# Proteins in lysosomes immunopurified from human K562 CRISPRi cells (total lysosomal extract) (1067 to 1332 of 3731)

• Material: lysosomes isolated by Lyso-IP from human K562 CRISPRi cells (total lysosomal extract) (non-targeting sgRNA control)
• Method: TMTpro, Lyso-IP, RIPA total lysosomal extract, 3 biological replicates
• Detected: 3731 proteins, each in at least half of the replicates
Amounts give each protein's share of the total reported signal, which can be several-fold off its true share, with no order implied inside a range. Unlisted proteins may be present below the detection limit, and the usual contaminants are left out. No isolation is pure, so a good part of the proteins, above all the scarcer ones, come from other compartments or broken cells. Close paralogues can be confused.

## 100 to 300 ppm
• ABCB10 – ATP-binding cassette sub-family B member 10, mitochondrial [Q9NRK6]
• ABHD17A – Alpha/beta hydrolase domain-containing protein 17A [Q96GS6]
• ACSL1 – Long-chain-fatty-acid--CoA ligase 1 [P33121]
• ACSM3 – Acyl-coenzyme A synthetase ACSM3, mitochondrial [Q53FZ2]
• ACTR1A – Alpha-centractin [P61163]
• ACTR3 – Actin-related protein 3 [P61158]
• ADAM9 – Disintegrin and metalloproteinase domain-containing protein 9 [Q13443]
• ADGRE5 – Adhesion G protein-coupled receptor E5 [P48960]
• ADIPOR1 – Adiponectin receptor protein 1 [Q96A54]
• AGPAT3 – 1-acyl-sn-glycerol-3-phosphate acyltransferase gamma [Q9NRZ7]
• AIMP1 – Aminoacyl tRNA synthase complex-interacting multifunctional protein 1 [Q12904]
• ANP32B – Acidic leucine-rich nuclear phosphoprotein 32 family member B [Q92688]
• ANXA2 – Annexin A2 [P07355]
• ANXA5 – Annexin A5 [P08758]
• ANXA7 – Annexin A7 [P20073]
• AP1AR – AP-1 complex-associated regulatory protein [Q63HQ0]
• AP1S1 – AP-1 complex subunit sigma-1A [P61966]
• APEX1 – DNA repair nuclease/redox regulator APEX1 [P27695]
• API5 – Apoptosis inhibitor 5 [Q9BZZ5]
• APMAP – Adipocyte plasma membrane-associated protein [Q9HDC9]
• ARF4 – ADP-ribosylation factor 4 [P18085]
• ARGLU1 – Arginine and glutamate-rich protein 1 [Q9NWB6]
• ARL15 – ADP-ribosylation factor-like protein 15 [Q9NXU5]
• ARPC4 – Actin-related protein 2/3 complex subunit 4 [P59998]
• ARSA – Arylsulfatase A [P15289]
• ATP11A – Phospholipid-transporting ATPase IH [P98196]
• ATP12A – Potassium-transporting ATPase alpha chain 2 [P54707]
• ATP5IF1 – ATPase inhibitor, mitochondrial [Q9UII2]
• ATP5MC3 – ATP synthase F(0) complex subunit C3, mitochondrial [P48201]
• ATP6V1B1 – V-type proton ATPase subunit B, kidney isoform [P15313]
• B3GAT3 – Galactosylgalactosylxylosylprotein 3-beta-glucuronosyltransferase 3 [O94766]
• BLOC1S1 – Biogenesis of lysosome-related organelles complex 1 subunit 1 [P78537]
• BORCS7 – BLOC-1-related complex subunit 7 [Q96B45]
• BRD9 – Bromodomain-containing protein 9 [Q9H8M2]
• BTF3 – Transcription factor BTF3 [P20290]
• BUB3 – Mitotic checkpoint protein BUB3 [O43684]
• BUD23 – 18S rRNA (guanine-N(7))-methyltransferase [O43709]
• BUD31 – Protein BUD31 homolog [P41223]
• CARS1 – Cysteine--tRNA ligase, cytoplasmic [P49589]
• CD151 – CD151 antigen [P48509]
• CD2AP – CD2-associated protein [Q9Y5K6]
• CDCA8 – Borealin [Q53HL2]
• CDK11B – Cyclin-dependent kinase 11B [P21127]
• CDK5RAP3 – CDK5 regulatory subunit-associated protein 3 [Q96JB5]
• CIB1 – Calcium and integrin-binding protein 1 [Q99828]
• CIRBP – Cold-inducible RNA-binding protein [Q14011]
• CLPTM1L – Lipid scramblase CLPTM1L [Q96KA5]
• CLTB – Clathrin light chain B [P09497]
• CNPY3 – Protein canopy homolog 3 [Q9BT09]
• COA3 – Cytochrome c oxidase assembly factor 3 homolog, mitochondrial [Q9Y2R0]
• COPE – Coatomer subunit epsilon [O14579]
• CORO1A – Coronin-1A [P31146]
• COTL1 – Coactosin-like protein [Q14019]
• CRACR2A – EF-hand calcium-binding domain-containing protein 4B [Q9BSW2]
• CROCC2 – Ciliary rootlet coiled-coil protein 2 [H7BZ55]
• CSE1L – Exportin-2 [P55060]
• CTTN – Src substrate cortactin [Q14247]
• CUL2 – Cullin-2 [Q13617]
• CYFIP1 – Cytoplasmic FMR1-interacting protein 1 [Q7L576]
• CYP20A1 – Cytochrome P450 20A1 [Q6UW02]
• DDOST – Dolichyl-diphosphooligosaccharide--protein glycosyltransferase 48 kDa subunit [P39656]
• DECR1 – 2,4-dienoyl-CoA reductase [(3E)-enoyl-CoA-producing], mitochondrial [Q16698]
• DEPDC1B – DEP domain-containing protein 1B [Q8WUY9]
• DHRS3 – Short-chain dehydrogenase/reductase 3 [O75911]
• DOCK8 – Dedicator of cytokinesis protein 8 [Q8NF50]
• DPM1 – Dolichol-phosphate mannosyltransferase subunit 1 [O60762]
• ECI1 – Enoyl-CoA delta isomerase 1, mitochondrial [P42126]
• EEF1B2 – Elongation factor 1-beta [P24534]
• EFHD2 – EF-hand domain-containing protein D2 [Q96C19]
• EFR3A – Protein EFR3 homolog A [Q14156]
• EHBP1L1 – EH domain-binding protein 1-like protein 1 [Q8N3D4]
• EIF3M – Eukaryotic translation initiation factor 3 subunit M [Q7L2H7]
• EIF5A – Eukaryotic translation initiation factor 5A-1 [P63241]
• EPB41L1 – Band 4.1-like protein 1 [Q9H4G0]
• EPB41L3 – Band 4.1-like protein 3 [Q9Y2J2]
• EPS15L1 – Epidermal growth factor receptor substrate 15-like 1 [Q9UBC2]
• ERLIN2 – Erlin-2 [O94905]
• ESD – S-formylglutathione hydrolase [P10768]
• FAF1 – FAS-associated factor 1 [Q9UNN5]
• FAM120B – Constitutive coactivator of peroxisome proliferator-activated receptor gamma [Q96EK7]
• FAM3C – Protein FAM3C [Q92520]
• FBL – rRNA 2'-O-methyltransferase fibrillarin [P22087]
• FEN1 – Flap endonuclease 1 [P39748]
• FIP1L1 – Pre-mRNA 3'-end-processing factor FIP1 [Q6UN15]
• FMNL1 – Formin-like protein 1 [O95466]
• GATD3B [A0A0B4J2D5]
• GM2A – Ganglioside GM2 activator [P17900]
• GMPS – GMP synthase [glutamine-hydrolyzing] [P49915]
• GNB2 – Guanine nucleotide-binding protein G(I)/G(S)/G(T) subunit beta-2 [P62879]
• GOLGA3 – Golgin subfamily A member 3 [Q08378]
• GPI – Glucose-6-phosphate isomerase [P06744]
• GTF2I – General transcription factor II-I [P78347]
• GTPBP2 – GTP-binding protein 2 [Q9BX10]
• HARS1 – Histidine--tRNA ligase, cytoplasmic [P12081]
• HDGF – Hepatoma-derived growth factor [P51858]
• HK1 – Hexokinase-1 [P19367]
• HNRNPA0 – Heterogeneous nuclear ribonucleoprotein A0 [Q13151]
• HNRNPUL2 – Heterogeneous nuclear ribonucleoprotein U-like protein 2 [Q1KMD3]
• IPO5 – Importin-5 [O00410]
• JAK1 – Tyrosine-protein kinase JAK1 [P23458]
• KNOP1 – Lysine-rich nucleolar protein 1 [Q1ED39]
• LAPTM4A – Lysosomal-associated transmembrane protein 4A [Q15012]
• LIN7C – Protein lin-7 homolog C [Q9NUP9]
• LNPK – Endoplasmic reticulum junction formation protein lunapark [Q9C0E8]
• LRRC8A – Volume-regulated anion channel subunit LRRC8A [Q8IWT6]
• LSM14B – Protein LSM14 homolog B [Q9BX40]
• LUZP1 – Leucine zipper protein 1 [Q86V48]
• MACROH2A1 – Core histone macro-H2A.1 [O75367]
• MAGOHB – Protein mago nashi homolog 2 [Q96A72]
• MAN2B2 – Epididymis-specific alpha-mannosidase [Q9Y2E5]
• MAP4 – Microtubule-associated protein 4 [P27816]
• MAPK1 – Mitogen-activated protein kinase 1 [P28482]
• MARCKSL1 – MARCKS-related protein [P49006]
• MBOAT7 – Membrane-bound acylglycerophosphatidylinositol O-acyltransferase MBOAT7 [Q96N66]
• MCFD2 – Multiple coagulation factor deficiency protein 2 [Q8NI22]
• MCM5 – DNA replication licensing factor MCM5 [P33992]
• MCM6 – DNA replication licensing factor MCM6 [Q14566]
• MICOS13 – MICOS complex subunit MIC13 [Q5XKP0]
• MOGS – Mannosyl-oligosaccharide glucosidase [Q13724]
• MPHOSPH10 – U3 small nucleolar ribonucleoprotein protein MPP10 [O00566]
• MPZL1 – Myelin protein zero-like protein 1 [O95297]
• MRPL1 – Large ribosomal subunit protein uL1m [Q9BYD6]
• MRPL12 – Large ribosomal subunit protein bL12m [P52815]
• MRPL24 – Large ribosomal subunit protein uL24m [Q96A35]
• MRPL48 – Large ribosomal subunit protein mL48 [Q96GC5]
• MRPS10 – Small ribosomal subunit protein uS10m [P82664]
• MTMR6 – Phosphatidylinositol-3,5-bisphosphate 3-phosphatase MTMR6 [Q9Y217]
• MTX1 – Metaxin-1 [Q13505]
• MYBBP1A – Myb-binding protein 1A [Q9BQG0]
• NBAS – NBAS subunit of NRZ tethering complex [A2RRP1]
• NDUFA4 – Cytochrome c oxidase subunit NDUFA4 [O00483]
• NDUFAF2 – NADH dehydrogenase [ubiquinone] 1 alpha subcomplex assembly factor 2 [Q8N183]
• NDUFAF4 – NADH dehydrogenase [ubiquinone] 1 alpha subcomplex assembly factor 4 [Q9P032]
• NDUFB10 – NADH dehydrogenase [ubiquinone] 1 beta subcomplex subunit 10 [O96000]
• NDUFS1 – NADH-ubiquinone oxidoreductase 75 kDa subunit, mitochondrial [P28331]
• NEU1 – Sialidase-1 [Q99519]
• NMT1 – Glycylpeptide N-tetradecanoyltransferase 1 [P30419]
• NOP14 – Nucleolar protein 14 [P78316]
• NOP58 – Nucleolar protein 58 [Q9Y2X3]
• NOSTRIN – Nostrin [Q8IVI9]
• NUP54 – Nucleoporin p54 [Q7Z3B4]
• NUP62 – Nuclear pore glycoprotein p62 [P37198]
• NUP98 – Nuclear pore complex protein Nup98-Nup96 [P52948]
• NXF1 – Nuclear RNA export factor 1 [Q9UBU9]
• OCIAD1 – OCIA domain-containing protein 1 [Q9NX40]
• OSBPL8 – Oxysterol-binding protein-related protein 8 [Q9BZF1]
• OSBPL9 – Oxysterol-binding protein-related protein 9 [Q96SU4]
• P3H1 – Prolyl 3-hydroxylase 1 [Q32P28]
• P4HA1 – Prolyl 4-hydroxylase subunit alpha-1 [P13674]
• PCNT – Pericentrin [O95613]
• PDHA1 – Pyruvate dehydrogenase E1 component subunit alpha, somatic form, mitochondrial [P08559]
• PEX14 – Peroxisomal membrane protein PEX14 [O75381]
• PFDN6 – Prefoldin subunit 6 [O15212]
• PI4K2B – Phosphatidylinositol 4-kinase type 2-beta [Q8TCG2]
• PI4KA – Phosphatidylinositol 4-kinase alpha [P42356]
• PIGT – GPI-anchor transamidase component PIGT [Q969N2]
• PLCB3 – 1-phosphatidylinositol 4,5-bisphosphate phosphodiesterase beta-3 [Q01970]
• PLXNB2 – Plexin-B2 [O15031]
• PNP – Purine nucleoside phosphorylase [P00491]
• POLR1E – DNA-directed RNA polymerase I subunit RPA49 [Q9GZS1]
• PPID – Peptidyl-prolyl cis-trans isomerase D [Q08752]
• PPIE – Peptidyl-prolyl cis-trans isomerase E [Q9UNP9]
• PPP2CA – Serine/threonine-protein phosphatase 2A catalytic subunit alpha isoform [P67775]
• PPP2R1B – Serine/threonine-protein phosphatase 2A 65 kDa regulatory subunit A beta isoform [P30154]
• PRMT5 – Protein arginine N-methyltransferase 5 [O14744]
• PRRC2C – Protein PRRC2C [Q9Y520]
• PSAT1 – Phosphoserine aminotransferase [Q9Y617]
• PSMA7 – Proteasome subunit alpha type-7 [O14818]
• PSMB2 – Proteasome subunit beta type-2 [P49721]
• PSMC2 – 26S proteasome regulatory subunit 7 [P35998]
• PSMC6 – 26S proteasome regulatory subunit 10B [P62333]
• PSMD12 – 26S proteasome non-ATPase regulatory subunit 12 [O00232]
• PSMD13 – 26S proteasome non-ATPase regulatory subunit 13 [Q9UNM6]
• PSMD2 – 26S proteasome non-ATPase regulatory subunit 2 [Q13200]
• PSME1 – Proteasome activator complex subunit 1 [Q06323]
• PTGES2 – Prostaglandin E synthase 2 [Q9H7Z7]
• PTMA – Prothymosin alpha [P06454]
• RAB18 – Ras-related protein Rab-18 [Q9NP72]
• RAB23 – Ras-related protein Rab-23 [Q9ULC3]
• RAB31 – Ras-related protein Rab-31 [Q13636]
• RAB32 – Ras-related protein Rab-32 [Q13637]
• RAB3GAP1 – Rab3 GTPase-activating protein catalytic subunit [Q15042]
• RAB3GAP2 – Rab3 GTPase-activating protein non-catalytic subunit [Q9H2M9]
• RAB9B – Ras-related protein Rab-9B [Q9NP90]
• RALB – Ras-related protein Ral-B [P11234]
• RBBP4 – Histone-binding protein RBBP4 [Q09028]
• RHAG – Ammonium transporter Rh type A [Q02094]
• RILP – Rab-interacting lysosomal protein [Q96NA2]
• RNH1 – Ribonuclease inhibitor [P13489]
• ROCK2 – Rho-associated protein kinase 2 [O75116]
• RPA1 – Replication protein A 70 kDa DNA-binding subunit [P27694]
• RPL17 – Large ribosomal subunit protein uL22 [P18621]
• RPL23 – Large ribosomal subunit protein uL14 [P62829]
• RPL27 – Large ribosomal subunit protein eL27 [P61353]
• RPL28 – Large ribosomal subunit protein eL28 [P46779]
• RPL32 – Large ribosomal subunit protein eL32 [P62910]
• RPL8 – Large ribosomal subunit protein uL2 [P62917]
• RPLP1 – Large ribosomal subunit protein P1 [P05386]
• RPS5 – Small ribosomal subunit protein uS7 [P46782]
• RPTOR – Regulatory-associated protein of mTOR [Q8N122]
• RRM2 – Ribonucleoside-diphosphate reductase subunit M2 [P31350]
• RRP36 – Ribosomal RNA processing protein 36 homolog [Q96EU6]
• RUBCN – Run domain Beclin-1-interacting and cysteine-rich domain-containing protein [Q92622]
• RUVBL1 – RuvB-like 1 [Q9Y265]
• SAFB2 – Scaffold attachment factor B2 [Q14151]
• SCAMP2 – Secretory carrier-associated membrane protein 2 [O15127]
• SDHB – Succinate dehydrogenase [ubiquinone] iron-sulfur subunit, mitochondrial [P21912]
• SEC13 – Protein SEC13 homolog [P55735]
• SEC24C – Protein transport protein Sec24C [P53992]
• SEPTIN9 – Septin-9 [Q9UHD8]
• SF3A3 – Splicing factor 3A subunit 3 [Q12874]
• SF3B2 – Splicing factor 3B subunit 2 [Q13435]
• SF3B3 – Splicing factor 3B subunit 3 [Q15393]
• SFT2D3 – Vesicle transport protein SFT2C [Q587I9]
• SIPA1 – Signal-induced proliferation-associated protein 1 [Q96FS4]
• SIRT7 – NAD-dependent protein deacetylase sirtuin-7 [Q9NRC8]
• SLC12A6 – Solute carrier family 12 member 6 [Q9UHW9]
• SLC12A9 – Solute carrier family 12 member 9 [Q9BXP2]
• SLC38A10 – Solute carrier family 38 member 10 [Q9HBR0]
• SLC38A2 – Sodium-coupled neutral amino acid symporter 2 [Q96QD8]
• SLC48A1 – Heme transporter HRG1 [Q6P1K1]
• SLC66A1 – Lysosomal amino acid transporter 1 homolog [Q6ZP29]
• SLK – STE20-like serine/threonine-protein kinase [Q9H2G2]
• SMC3 – Structural maintenance of chromosomes protein 3 [Q9UQE7]
• SNRNP70 – U1 small nuclear ribonucleoprotein 70 kDa [P08621]
• SNX1 – Sorting nexin-1 [Q13596]
• SNX3 – Sorting nexin-3 [O60493]
• SNX6 – Sorting nexin-6 [Q9UNH7]
• SON – Protein SON [P18583]
• SPCS2 – Signal peptidase complex subunit 2 [Q15005]
• SRRM1 – Serine/arginine repetitive matrix protein 1 [Q8IYB3]
• SSRP1 – FACT complex subunit SSRP1 [Q08945]
• STAT5A – Signal transducer and activator of transcription 5A [P42229]
• STIM1 – Stromal interaction molecule 1 [Q13586]
• STX8 – Syntaxin-8 [Q9UNK0]
• SUGT1 – Protein SGT1 homolog [Q9Y2Z0]
• SUPV3L1 – ATP-dependent RNA helicase SUPV3L1, mitochondrial [Q8IYB8]
• SYAP1 – Synapse-associated protein 1 [Q96A49]
• TBL3 – Transducin beta-like protein 3 [Q12788]
• TBRG4 – FAST kinase domain-containing protein 4 [Q969Z0]
• TCERG1 – Transcription elongation regulator 1 [O14776]
• TCOF1 – Treacle protein [Q13428]
• TGFBR1 – TGF-beta receptor type-1 [P36897]
• TGOLN2 – Trans-Golgi network integral membrane protein 2 [O43493]
• TIMM8A – Mitochondrial import inner membrane translocase subunit Tim8 A [O60220]
• TKT – Transketolase [P29401]
• TMBIM1 – Protein lifeguard 3 [Q969X1]
• TMEM214 – Transmembrane protein 214 [Q6NUQ4]
• TMEM63A – Mechanosensitive cation channel TMEM63A [O94886]
• TMX3 – Protein disulfide-isomerase TMX3 [Q96JJ7]
• TOMM20 – Mitochondrial import receptor subunit TOM20 homolog [Q15388]
• TRIM28 – Transcription intermediary factor 1-beta [Q13263]
• TSN – Translin [Q15631]
• TSPAN14 – Tetraspanin-14 [Q8NG11]
• TSR1 – Pre-rRNA-processing protein TSR1 homolog [Q2NL82]
• TUBB4B – Tubulin beta-4B chain [P68371]
• TVP23C – Golgi apparatus membrane protein TVP23 homolog C [Q96ET8]
• TWF2 – Twinfilin-2 [Q6IBS0]
• U2AF1 – Splicing factor U2AF 35 kDa subunit [Q01081]
• UBAC1 – Ubiquitin-associated domain-containing protein 1 [Q9BSL1]
• UPF3B – Regulator of nonsense transcripts 3B [Q9BZI7]
• VASP – Vasodilator-stimulated phosphoprotein [P50552]
• WDR1 – WD repeat-containing protein 1 [O75083]
• YBX3 – Y-box-binding protein 3 [P16989]
• ZC3H15 – Zinc finger CCCH domain-containing protein 15 [Q8WU90]
• ZFPL1 – Zinc finger protein-like 1 [O95159]